# APZ42_015735, HEAT shock protein beta-1, Daphnia magna

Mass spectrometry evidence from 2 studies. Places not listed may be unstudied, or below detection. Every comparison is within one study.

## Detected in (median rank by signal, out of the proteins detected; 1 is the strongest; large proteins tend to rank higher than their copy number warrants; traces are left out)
whole body [#110 of 4400 (1 study)]
gut [#240 of 5000 (1 study)]
whole organism [#260 of 2300 (1 study)]